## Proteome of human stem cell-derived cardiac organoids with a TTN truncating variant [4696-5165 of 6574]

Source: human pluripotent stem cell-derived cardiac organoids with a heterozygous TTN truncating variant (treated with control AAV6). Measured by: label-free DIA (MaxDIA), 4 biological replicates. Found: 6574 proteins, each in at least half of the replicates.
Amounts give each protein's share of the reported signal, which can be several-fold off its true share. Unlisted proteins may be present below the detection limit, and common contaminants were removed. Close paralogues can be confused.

QNG1: 6.7 ppm; FBXO2: 6.7 ppm; CHTOP: 6.7 ppm; GTF2A2: 6.7 ppm; NCK1: 6.6 ppm; ZMAT2: 6.6 ppm; TTC33: 6.6 ppm; FIG4: 6.6 ppm; LRP6: 6.6 ppm; HECW2: 6.6 ppm; ATG9A: 6.6 ppm; MAN2B2: 6.6 ppm; NOC4L: 6.6 ppm; SMN1: 6.6 ppm; KLC2: 6.6 ppm; DNAJA4: 6.6 ppm; LSG1: 6.6 ppm; SPIN1: 6.6 ppm; NIFK: 6.6 ppm.
VPS51: 6.5 ppm; MORF4L1: 6.5 ppm; GPSM1: 6.5 ppm; SH3PXD2B: 6.5 ppm; WDR45B: 6.5 ppm; CCDC25: 6.5 ppm; PTER: 6.5 ppm; SDSL: 6.5 ppm; HELZ: 6.5 ppm; TNXB: 6.5 ppm; ZNRD2: 6.5 ppm; KLHL30: 6.5 ppm; NACC1: 6.5 ppm; GDE1: 6.5 ppm; HABP4: 6.5 ppm; TMEM9/TMEM9B: 6.5 ppm; NDUFAF5: 6.5 ppm; ADD2: 6.5 ppm; PNPLA4: 6.5 ppm.
REEP3: 6.5 ppm; MPDZ: 6.5 ppm; KLHDC2: 6.5 ppm; COMMD7: 6.5 ppm; MTMR2: 6.5 ppm; AMDHD2: 6.5 ppm; ZFTRAF1: 6.5 ppm; COBL: 6.5 ppm; NECAP2: 6.4 ppm; PGGT1B: 6.4 ppm; CDC16: 6.4 ppm; LYPD3: 6.4 ppm; CADM4: 6.4 ppm; RNASEH2C: 6.4 ppm; PSMF1: 6.4 ppm; SNAP91: 6.4 ppm; AMOTL1: 6.4 ppm; ASCC1: 6.4 ppm; TRIM21: 6.4 ppm.
ANAPC5: 6.4 ppm; PLCD3: 6.4 ppm; KANK1: 6.4 ppm; UBXN2B: 6.4 ppm; RRP15: 6.4 ppm; TTL: 6.4 ppm; ODR4: 6.4 ppm; NOVA1: 6.4 ppm; REL: 6.4 ppm; SMNDC1: 6.4 ppm; SNX16: 6.3 ppm; RANBP10: 6.3 ppm; CEP250: 6.3 ppm; UEVLD: 6.3 ppm; PDE1C: 6.3 ppm; ADAMTS2: 6.3 ppm; PLEKHA1: 6.3 ppm; GEMIN4: 6.3 ppm; MED23: 6.3 ppm.
FNBP1: 6.3 ppm; PHIP: 6.3 ppm; PIR: 6.3 ppm; TFIP11: 6.3 ppm; CBLL1: 6.3 ppm; MEPCE: 6.3 ppm; ARFGEF1: 6.3 ppm; VCPIP1: 6.3 ppm; RUSF1: 6.3 ppm; CNOT4: 6.3 ppm; ANAPC2: 6.3 ppm; PSTPIP2: 6.3 ppm; MINDY1: 6.3 ppm; RALGAPA1: 6.3 ppm; NENF: 6.2 ppm; MPP1: 6.2 ppm; BID: 6.2 ppm; ARID2: 6.2 ppm; OLFML3: 6.2 ppm.
CXorf38: 6.2 ppm; PSME3IP1: 6.2 ppm; MTG1: 6.2 ppm; WFS1: 6.2 ppm; RIF1: 6.2 ppm; RBM4B: 6.2 ppm; GTF3C2: 6.2 ppm; AACS: 6.2 ppm; DUS2: 6.2 ppm; UBAC2: 6.2 ppm; B4GAT1: 6.2 ppm; MEF2D: 6.2 ppm; MEAK7: 6.2 ppm; ARHGAP26: 6.2 ppm; LEF1: 6.2 ppm; SEC14L1: 6.2 ppm; UBE2D1/UBE2D4: 6.2 ppm; PVR: 6.2 ppm; ZNF598: 6.2 ppm.
TMED3: 6.2 ppm; SAFB2: 6.2 ppm; MTSS2: 6.2 ppm; OTC: 6.1 ppm; NKIRAS1: 6.1 ppm; PTPMT1: 6.1 ppm; RBM5: 6.1 ppm; VPS35L: 6.1 ppm; RNASEH2A: 6.1 ppm; NSL1: 6.1 ppm; ACBD5: 6.1 ppm; MPG: 6.1 ppm; PRTFDC1: 6.1 ppm; WDR13: 6.1 ppm; PSD3: 6.1 ppm; AMZ2: 6.1 ppm; IVNS1ABP: 6.1 ppm; WNT5B: 6.1 ppm; EFHD2: 6.1 ppm.
MEF2A: 6.1 ppm; ARFGAP3: 6.1 ppm; MGAT5: 6.1 ppm; ADAMTS12: 6 ppm; B3GAT3: 6 ppm; NGFR: 6 ppm; NT5C3A: 6 ppm; ADCK1: 6 ppm; XRCC1: 6 ppm; TOR1AIP2: 6 ppm; PLIN2: 6 ppm; RAB31: 6 ppm; KIRREL1: 6 ppm; PHLDA3: 6 ppm; KRI1: 6 ppm; METTL5: 6 ppm; TGFBRAP1: 6 ppm; STAU2: 6 ppm; TUSC3: 6 ppm.
ITM2B: 6 ppm; MRPS12: 6 ppm; EDRF1: 5.9 ppm; MTHFD2: 5.9 ppm; SZRD1: 5.9 ppm; TRH: 5.9 ppm; PISD: 5.9 ppm; DMPK: 5.9 ppm; GSDMC: 5.9 ppm; TOR1A: 5.9 ppm; FRMD3: 5.9 ppm; ACBD6: 5.9 ppm; HACL1: 5.9 ppm; PDE4D: 5.9 ppm; DCAF11: 5.9 ppm; TNFRSF10B: 5.9 ppm; ABLIM2: 5.9 ppm; C1QTNF3: 5.9 ppm; PAXIP1: 5.9 ppm.
STK4: 5.9 ppm; SPG21: 5.9 ppm; DDX56: 5.9 ppm; METTL9: 5.9 ppm; PAG1: 5.9 ppm; MAD2L1: 5.9 ppm; FCHSD2: 5.9 ppm; GAN: 5.8 ppm; PPFIA1: 5.8 ppm; ADAM9: 5.8 ppm; CEBPZOS: 5.8 ppm; DNASE2: 5.8 ppm; FRMD4A: 5.8 ppm; BTN2A1: 5.8 ppm; EFR3A: 5.8 ppm; SIN3B: 5.8 ppm; NDUFAF7: 5.8 ppm; RECQL5: 5.8 ppm; ZNF622: 5.8 ppm.
ELMO2: 5.8 ppm; RAP2A: 5.8 ppm; PRC1: 5.8 ppm; LRRC20: 5.8 ppm; FNBP1L: 5.8 ppm; YTHDF1: 5.8 ppm; EZH2: 5.8 ppm; CPA4: 5.8 ppm; NCK2: 5.8 ppm; STAM2: 5.8 ppm; POLR3C: 5.8 ppm; ATXN1: 5.8 ppm; C2CD5: 5.8 ppm; ZC3H18: 5.8 ppm; MRPL52: 5.8 ppm; CPT1B: 5.8 ppm; WDR48: 5.8 ppm; RPS6KA4: 5.8 ppm; TRAPPC5: 5.8 ppm.
BECN1: 5.8 ppm; IL6ST: 5.7 ppm; DVL2: 5.7 ppm; COMMD5: 5.7 ppm; ERCC4: 5.7 ppm; POLD2: 5.7 ppm; ZC3H7A: 5.7 ppm; TDP2: 5.7 ppm; CLCN7: 5.7 ppm; PUDP: 5.7 ppm; GOLM2: 5.7 ppm; STK11: 5.7 ppm; VPS52: 5.7 ppm; SEC61A2: 5.7 ppm; DCAF5: 5.7 ppm; MPND: 5.7 ppm; CRYZL1: 5.7 ppm; AFAP1: 5.7 ppm; RWDD4: 5.7 ppm.
RFX1: 5.7 ppm; HSPA12A: 5.7 ppm; TRMT1L: 5.7 ppm; STX6: 5.7 ppm; DCTN5: 5.7 ppm; IL1RN: 5.7 ppm; ADPRH: 5.7 ppm; ZNF24: 5.7 ppm; TRAPPC9: 5.7 ppm; PIP4P2: 5.6 ppm; GCHFR: 5.6 ppm; COMMD10: 5.6 ppm; CHLSN: 5.6 ppm; GOLM1: 5.6 ppm; DENND10/DENND10P1: 5.6 ppm; SLC25A22: 5.6 ppm; LONP2: 5.6 ppm; MOCS1: 5.6 ppm; ASF1A/ASF1B: 5.6 ppm.
ITGA11: 5.6 ppm; KLHDC8B: 5.6 ppm; HAUS5: 5.6 ppm; PLEKHO1: 5.6 ppm; SLC7A1: 5.6 ppm; SEMA3D: 5.6 ppm; FAIM: 5.6 ppm; POLR1B: 5.6 ppm; LRRC41: 5.6 ppm; GALK2: 5.6 ppm; AKT2: 5.6 ppm; CNOT6L: 5.6 ppm; ENDOD1: 5.6 ppm; BORCS5: 5.6 ppm; TUBB8: 5.6 ppm; UBE2S: 5.6 ppm; SNX30: 5.5 ppm; EFEMP2: 5.5 ppm; DCLK2: 5.5 ppm.
CAVIN4: 5.5 ppm; COL4A5: 5.5 ppm; GPC3: 5.5 ppm; MCC: 5.5 ppm; ACTBL2: 5.5 ppm; APIP: 5.5 ppm; RRP1B: 5.5 ppm; YIF1B: 5.5 ppm; BCAP29: 5.5 ppm; SURF1: 5.5 ppm; SNX33: 5.5 ppm; TASOR: 5.5 ppm; MRPL51: 5.5 ppm; HGH1: 5.5 ppm; TARBP1: 5.5 ppm; ZC2HC1A: 5.5 ppm; PHF10: 5.5 ppm; GPN1: 5.5 ppm; GATC: 5.5 ppm.
RSF1: 5.5 ppm; TUBB4A: 5.5 ppm; RB1: 5.4 ppm; USF2: 5.4 ppm; TIMP1: 5.4 ppm; DNAJC9: 5.4 ppm; COX7A1: 5.4 ppm; CDKAL1: 5.4 ppm; MPP7: 5.4 ppm; TEX264: 5.4 ppm; VLDLR: 5.4 ppm; MED22: 5.4 ppm; SLC33A1: 5.4 ppm; PROX1: 5.4 ppm; VAV2: 5.4 ppm; SP1: 5.4 ppm; BLOC1S1: 5.4 ppm; NFKBIE: 5.4 ppm; LZTR1: 5.4 ppm.
ZFAND6: 5.4 ppm; DERPC: 5.4 ppm; POLRMT: 5.4 ppm; UBR2: 5.4 ppm; GNE: 5.3 ppm; CDS2: 5.3 ppm; MTERF4: 5.3 ppm; SPOUT1: 5.3 ppm; CHM/CHML: 5.3 ppm; CNOT10: 5.3 ppm; NOL10: 5.3 ppm; NRP2: 5.3 ppm; VPS53: 5.3 ppm; AGO3: 5.3 ppm; STAT5B: 5.3 ppm; TXNL4A: 5.3 ppm; TSPAN3: 5.3 ppm; TSEN34: 5.3 ppm; TSC1: 5.3 ppm.
POLB: 5.3 ppm; SLC7A5: 5.3 ppm; WDR20: 5.3 ppm; MADD: 5.3 ppm; BRAP: 5.3 ppm; GNPNAT1: 5.3 ppm; OTULIN: 5.3 ppm; COL26A1: 5.3 ppm; HPDL: 5.3 ppm; PPP1R9B: 5.3 ppm; JAG1: 5.3 ppm; FBXO40: 5.3 ppm; SORBS3: 5.2 ppm; A2ML1: 5.2 ppm; KIFAP3: 5.2 ppm; FDFT1: 5.2 ppm; ASPSCR1: 5.2 ppm; PSMB9: 5.2 ppm; MIF4GD: 5.2 ppm.
RMC1: 5.2 ppm; CLP1: 5.2 ppm; GINS1: 5.2 ppm; WDR24: 5.2 ppm; RNF126: 5.2 ppm; FOXP1: 5.2 ppm; MRPL35: 5.2 ppm; CORO1A: 5.2 ppm; TEX2: 5.2 ppm; RAB37: 5.2 ppm; DMXL1: 5.2 ppm; FBXL20: 5.2 ppm; POLE4: 5.2 ppm; SMURF2: 5.1 ppm; ASB2: 5.1 ppm; SART1: 5.1 ppm; TNFRSF10C: 5.1 ppm; TM9SF1: 5.1 ppm; POTEE/POTEF: 5.1 ppm.
ZC3H7B: 5.1 ppm; ANPEP: 5.1 ppm; CYBC1: 5.1 ppm; BNIP1: 5.1 ppm; CHPF2: 5.1 ppm; CEBPZ: 5.1 ppm; LIG4: 5.1 ppm; GNB1L: 5.1 ppm; ZSWIM8: 5.1 ppm; RBFA: 5.1 ppm; INTS2: 5.1 ppm; GPT2: 5.1 ppm; VWA1: 5.1 ppm; ERCC2: 5.1 ppm; BRMS1L: 5.1 ppm; ZYG11B: 5 ppm; EHBP1L1: 5 ppm; FZD2: 5 ppm; PHKA2: 5 ppm.
NUDCD3: 5 ppm; YIPF4: 5 ppm; RALBP1: 5 ppm; CRPPA: 5 ppm; MSH3: 5 ppm; RYR1: 5 ppm; DAAM1: 5 ppm; HYI: 5 ppm; EPS8L1: 5 ppm; GRID1: 5 ppm; C2orf49: 5 ppm; IQGAP2: 5 ppm; BCAS3: 4.9 ppm; MLF1: 4.9 ppm; GALNT1: 4.9 ppm; MZT1: 4.9 ppm; CCDC97: 4.9 ppm; MEX3A: 4.9 ppm; SCAF8: 4.9 ppm.
TRIM2: 4.9 ppm; PHLDB1: 4.9 ppm; AGPAT3: 4.9 ppm; XPC: 4.9 ppm; EPM2A: 4.9 ppm; NOTCH2: 4.9 ppm; FHOD3: 4.9 ppm; LZTFL1: 4.9 ppm; OSBPL1A: 4.9 ppm; VMA22: 4.9 ppm; MCRIP2: 4.9 ppm; ALKBH5: 4.9 ppm; ADA: 4.9 ppm; SFXN2: 4.9 ppm; AKAP6: 4.9 ppm; PLXNA4: 4.9 ppm; IPO13: 4.9 ppm; FCSK: 4.9 ppm; SMG8: 4.9 ppm.
SLC39A10: 4.9 ppm; EIF4EBP1: 4.9 ppm; TMEM230: 4.8 ppm; PLA2G4B: 4.8 ppm; COX19: 4.8 ppm; FBXW11/BTRC: 4.8 ppm; RNF113A: 4.8 ppm; NAA40: 4.8 ppm; SUGP1: 4.8 ppm; PPP2R3B: 4.8 ppm; SUGCT: 4.8 ppm; CACHD1: 4.8 ppm; CCDC91: 4.8 ppm; IMP4: 4.8 ppm; COX11: 4.8 ppm; GSDME: 4.8 ppm; ANKS1A: 4.8 ppm; BAZ1B: 4.8 ppm; AVL9: 4.8 ppm.
NIPBL: 4.7 ppm; CLCN6: 4.7 ppm; DESI1: 4.7 ppm; IGFBP3: 4.7 ppm; NF1: 4.7 ppm; MTHFD2L: 4.7 ppm; GSTM1/GSTM4: 4.7 ppm; SLC25A46: 4.7 ppm; YES1: 4.7 ppm; DPAGT1: 4.7 ppm; NKRF: 4.7 ppm; DPF2: 4.7 ppm; TAF9B/TAF9: 4.7 ppm; ZGPAT: 4.7 ppm; USP46: 4.7 ppm; MPDU1: 4.7 ppm; GOSR2: 4.7 ppm; TRIP4: 4.7 ppm; WDR41: 4.7 ppm.
TECPR2: 4.7 ppm; MAB21L4: 4.7 ppm; RAPGEF2: 4.7 ppm; BORCS7: 4.7 ppm; NIBAN1: 4.7 ppm; NSA2: 4.7 ppm; MLH1: 4.7 ppm; SIK2: 4.6 ppm; GINS4: 4.6 ppm; PRRC2B: 4.6 ppm; KEAP1: 4.6 ppm; TYMP: 4.6 ppm; VPS37C: 4.6 ppm; LIN28B: 4.6 ppm.